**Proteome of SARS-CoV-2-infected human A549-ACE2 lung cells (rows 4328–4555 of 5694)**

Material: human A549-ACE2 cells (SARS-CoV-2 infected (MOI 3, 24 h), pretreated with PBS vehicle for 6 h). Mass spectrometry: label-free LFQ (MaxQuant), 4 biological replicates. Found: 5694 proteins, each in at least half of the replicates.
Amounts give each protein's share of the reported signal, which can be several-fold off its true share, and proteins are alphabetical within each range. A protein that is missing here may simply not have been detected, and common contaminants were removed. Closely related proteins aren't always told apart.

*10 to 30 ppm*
Ankyrin repeat- and BTB/POZ domain-containing protein 3 (ABTB3); ATPase family gene 2 protein homolog A (AFG2A); RAC-alpha serine/threonine-protein kinase (AKT1); Anaphase-promoting complex subunit 2 (ANAPC2); Ankyrin repeat and MYND domain-containing protein 2 (ANKMY2); Ankyrin repeat domain-containing protein 16 (ANKRD16); DNA dC->dU-editing enzyme APOBEC-3B (APOBEC3B); Aprataxin (APTX); Arf-GAP with Rho-GAP domain, ANK repeat and PH domain-containing protein 1 (ARAP1); Aryl hydrocarbon receptor nuclear translocator (ARNT); V-type proton ATPase 116 kDa subunit a 2 (ATP6V0A2); Beta-1,4-galactosyltransferase 5 (B4GALT5); BRISC and BRCA1-A complex member 2 (BABAM2); BAR/IMD domain-containing adapter protein 2 (BAIAP2); Bromodomain adjacent to zinc finger domain protein 2A (BAZ2A); Basal cell adhesion molecule (BCAM); Bcl-2-like protein 1 (BCL2L1); BCL2/adenovirus E1B 19 kDa protein-interacting protein 3 (BNIP3); Bisphosphoglycerate mutase (BPGM); Bromodomain-containing protein 8 (BRD8); Calcium/calmodulin-dependent protein kinase type 1D (CAMK1D); Cytosolic arginine sensor for mTORC1 subunit 2 (CASTOR2); 3-oxoacyl-[acyl-carrier-protein] reductase (CBR4); Cystathionine beta-synthase (CBS); CCN family member 1 (CCN1); Pre-mRNA-processing factor 17 (CDC40).
CDC42 small effector protein 2 (CDC42SE2); Cyclin-dependent kinase 13 (CDK13); Centrosomal protein of 164 kDa (CEP164); Centrosomal protein of 97 kDa (CEP97); Liver carboxylesterase 1 (CES1); Chromatin assembly factor 1 subunit A (CHAF1A); Chromosome transmission fidelity protein 18 homolog (CHTF18); Creatine kinase U-type, mitochondrial (CKMT1A); CLK4-associating serine/arginine rich protein (CLASRP); Claudin-1 (CLDN1); Crooked neck-like protein 1 (CRNKL1); Catenin alpha-2 (CTNNA2); Pre-mRNA-splicing factor CWC22 homolog (CWC22); CXXC-type zinc finger protein 1 (CXXC1); Cytochrome b-245 chaperone 1 (CYBC1); Triacylglycerol hydrolase DDHD2 (DDHD2); Probable ATP-dependent RNA helicase DDX49 (DDX49); 2-oxoadipate dehydrogenase complex component E1 (DHTKD1); DnaJ homolog subfamily B member 4 (DNAJB4); Dynamin-binding protein (DNMBP); Dipeptidyl peptidase 2 (DPP7); Protein Dr1 (DR1); Dr1-associated corepressor (DRAP1); Very long chain fatty acid elongase 5 (ELOVL5); Echinoderm microtubule-associated protein-like 2 (EML2); EPM2A-interacting protein 1 (EPM2AIP1).
DNA repair endonuclease XPF (ERCC4); Fas apoptotic inhibitory molecule 1 (FAIM); Glycosaminoglycan xylosylkinase (FAM20B); Protein FAM234A (FAM234A); Focadhesin (FOCAD); FAD-dependent oxidoreductase domain-containing protein 1 (FOXRED1); Alpha-(1,6)-fucosyltransferase (FUT8); Sodium/potassium-transporting ATPase subunit gamma (FXYD2); Frizzled-2 (FZD2); Frizzled-6 (FZD6); FAD-linked sulfhydryl oxidase ALR (GFER); ADP-ribosylation factor-binding protein GGA2 (GGA2); Protein Aster-B (GRAMD1B); Putative GTP-binding protein 6 (GTPBP6); HAUS augmin-like complex subunit 5 (HAUS5); Hepatoma-derived growth factor-related protein 3 (HDGFL3); E3 ubiquitin-protein ligase HECTD3 (HECTD3); Methyltransferase HEMK2 (HEMK2); Inactive hydroxysteroid dehydrogenase-like protein 1 (HSDL1); Intraflagellar transport protein 74 homolog (IFT74); T-cell immunomodulatory protein (ITFG1); Intersectin-1 (ITSN1); Histone acetyltransferase KAT8 (KAT8); Lysine-specific demethylase 2A (KDM2A); Uncharacterized protein KIAA1671 (KIAA1671); Kinesin-like protein KIF14 (KIF14).
Kinesin-like protein KIF22 (KIF22); Kin of IRRE-like protein 1 (KIRREL1); Krueppel-like factor 16 (KLF16); Kelch domain-containing protein 4 (KLHDC4); Kynurenine--oxoglutarate transaminase 1 (KYAT1); Lipid droplet-associated hydrolase (LDAH); Volume-regulated anion channel subunit LRRC8A (LRRC8A); Leucine zipper transcription factor-like protein 1 (LZTFL1); Lysosomal alpha-mannosidase (MAN2B1); Dual specificity mitogen-activated protein kinase kinase 7 (MAP2K7); Mitogen-activated protein kinase kinase kinase 2 (MAP3K2); Methionine--tRNA ligase, mitochondrial (MARS2); Methyl-CpG-binding domain protein 2 (MBD2); Induced myeloid leukemia cell differentiation protein Mcl-1 (MCL1); Mediator of RNA polymerase II transcription subunit 16 (MED16); Major facilitator superfamily domain-containing protein 10 (MFSD10); E3 ubiquitin-protein ligase MGRN1 (MGRN1); E3 ubiquitin-protein ligase MIB1 (MIB1); Calcium uptake protein 2, mitochondrial (MICU2); CDK-activating kinase assembly factor MAT1 (MNAT1); Large ribosomal subunit protein bL21m (MRPL21); Large ribosomal subunit protein uL22m (MRPL22); Large ribosomal subunit protein mL52 (MRPL52); Mitochondrial fission regulator 1 (MTFR1); Myeloid differentiation primary response protein MyD88 (MYD88); Myelin regulatory factor (MYRF).
Mitotic-spindle organizing protein 2B (MZT2B); N-alpha-acetyltransferase 30 (NAA30); Neurochondrin (NCDN); NCK-interacting protein with SH3 domain (NCKIPSD); Nuclear receptor corepressor 1 (NCOR1); Complex I intermediate-associated protein 30, mitochondrial (NDUFAF1); NADH dehydrogenase [ubiquinone] iron-sulfur protein 7, mitochondrial (NDUFS7); Negative elongation factor E (NELFE); NmrA-like family domain-containing protein 1 (NMRAL1); Nucleolar protein 8 (NOL8); NOP protein chaperone 1 (NOPCHAP1); Kinetochore-associated protein NSL1 homolog (NSL1); Non-structural maintenance of chromosomes element 1 homolog (NSMCE1); Non-structural maintenance of chromosomes element 3 homolog (NSMCE3); Non-structural maintenance of chromosomes element 4 homolog A (NSMCE4A); 5'-nucleotidase domain-containing protein 3 (NT5DC3); Tudor-interacting repair regulator protein (NUDT16L1); Nucleoporin NUP42 (NUP42); Nucleolar and spindle-associated protein 1 (NUSAP1); PDZ and LIM domain protein 2 (PDLIM2); Plasmanylethanolamine desaturase 1 (PEDS1); Retrotransposon-derived protein PEG10 (PEG10); Peroxisomal membrane protein PEX16 (PEX16); Polyhomeotic-like protein 3 (PHC3); 1-phosphatidylinositol 4,5-bisphosphate phosphodiesterase gamma-1 (PLCG1); Pleckstrin homology domain-containing family A member 5 (PLEKHA5).
Pleckstrin homology domain-containing family G member 3 (PLEKHG3); Probable thioesterase PNKD (PNKD); Protoporphyrinogen oxidase (PPOX); RelA-associated inhibitor (PPP1R13L); Serine/threonine-protein phosphatase 2A 65 kDa regulatory subunit A beta isoform (PPP2R1B); Serine/threonine-protein phosphatase 4 regulatory subunit 3B (PPP4R3B); Inactive tyrosine-protein kinase PRAG1 (PRAG1); Proline and serine-rich protein 2 (PROSER2); Tyrosine-protein phosphatase non-receptor type 6 (PTPN6); Queuine tRNA-ribosyltransferase catalytic subunit 1 (QTRT1); Rab9 effector protein with kelch motifs (RABEPK); Geranylgeranyl transferase type-2 subunit beta (RABGGTB); Ras-related protein Rap-2b (RAP2B); RB1-inducible coiled-coil protein 1 (RB1CC1); Probable RNA-binding protein 19 (RBM19); RNA-binding protein 6 (RBM6); RCC1 domain-containing protein 1 (RCCD1); Retinol dehydrogenase 14 (RDH14); MHC class II regulatory factor RFX1 (RFX1); RanBP2-like and GRIP domain-containing protein 3 (RGPD3/RGPD4); Inactive rhomboid protein 2 (RHBDF2); Mitochondrial Rho GTPase 1 (RHOT1); Serine/threonine-protein kinase RIO3 (RIOK3); Retinitis pigmentosa 9 protein (RP9); Regulatory-associated protein of mTOR (RPTOR); Mitochondrial mRNA pseudouridine synthase RPUSD3 (RPUSD3).
Remodeling and spacing factor 1 (RSF1); Serine/Arginine-related protein 53 (RSRC1); RWD domain-containing protein 1 (RWDD1); Protein SCAF11 (SCAF11); Secernin-3 (SCRN3); Seizure 6-like protein 2 (SEZ6L2); SHC SH2 domain-binding protein 1 (SHCBP1); NAD-dependent protein deacylase sirtuin-5, mitochondrial (SIRT5); Solute carrier family 38 member 10 (SLC38A10); Sodium/hydrogen exchanger 6 (SLC9A6); SWI/SNF-related matrix-associated actin-dependent regulator of chromatin subfamily A-like protein 1 (SMARCAL1); Structural maintenance of chromosomes protein 6 (SMC6); Small integral membrane protein 13 (SMIM13); Survival motor neuron protein (SMN1); Son of sevenless homolog 1 (SOS1); SLIT-ROBO Rho GTPase-activating protein 2 (SRGAP2); SRSF protein kinase 2 (SRPK2); Microtubule nucleation factor SSNA1 (SSNA1); Signal transducer and activator of transcription 5B (STAT5B/STAT5A); Syntaxin-10 (STX10); Syntaxin-3 (STX3); SURP and G-patch domain-containing protein 2 (SUGP2); Transcription initiation factor TFIID subunit 4 (TAF4); TAF6-like RNA polymerase II p300/CBP-associated factor-associated factor 65 kDa subunit 6L (TAF6L); Serine/threonine-protein kinase TAO3 (TAOK3); RISC-loading complex subunit TARBP2 (TARBP2).
TRPM8 channel-associated factor 1 (TCAF1); Transcription factor 12 (TCF12); Transcriptional enhancer factor TEF-1 (TEAD1); Dimethyladenosine transferase 1, mitochondrial (TFB1M); TGF-beta receptor type-2 (TGFBR2); Transmembrane protein 201 (TMEM201); Transmembrane protein 87B (TMEM87B); Tumor necrosis factor alpha-induced protein 8 (TNFAIP8); EKC/KEOPS complex subunit TPRKB (TPRKB); Trafficking protein particle complex subunit 1 (TRAPPC1); Trafficking protein particle complex subunit 12 (TRAPPC12); TP53-regulated inhibitor of apoptosis 1 (TRIAP1); Transcription intermediary factor 1-alpha (TRIM24); Tripartite motif-containing protein 5 (TRIM5); tRNA (guanine(10)-N(2))-methyltransferase TRMT11 (TRMT11); TSC22 domain family protein 2 (TSC22D2); Tetratricopeptide repeat protein 5 (TTC5); Peroxisomal leader peptide-processing protease (TYSND1); Ubiquitin-associated domain-containing protein 1 (UBAC1); UBX domain-containing protein 6 (UBXN6); Ubiquitin carboxyl-terminal hydrolase 36 (USP36); rRNA-processing protein UTP23 homolog (UTP23); Vezatin (VEZT); Very low-density lipoprotein receptor (VLDLR); Vacuolar ATPase assembly protein VMA22 (VMA22); Vacuolar protein sorting-associated protein 26C (VPS26C).
WD repeat-containing protein 13 (WDR13); WD repeat-containing protein 48 (WDR48); WD repeat-containing protein 81 (WDR81); ATPase WRNIP1 (WRNIP1); Protein KIBRA (WWC1); Exportin-6 (XPO6); DNA repair protein XRCC4 (XRCC4); Zinc finger and BTB domain-containing protein 7A (ZBTB7A); Zinc fingers and homeoboxes protein 2 (ZHX2); Zinc finger MIZ domain-containing protein 2 (ZMIZ2/ZMIZ1); Zinc finger MYM-type protein 2 (ZMYM2); Zinc finger MYM-type protein 3 (ZMYM3); Zinc finger protein 185 (ZNF185); Zinc finger protein 330 (ZNF330); Zinc finger protein 609 (ZNF609); Cytoplasmic 60S subunit biogenesis factor ZNF622 (ZNF622); Zinc finger protein 668 (ZNF668); NFX1-type zinc finger-containing protein 1 (ZNFX1); Zinc finger HIT domain-containing protein 3 (ZNHIT3); E3 ubiquitin-protein ligase ZNRF2 (ZNRF2).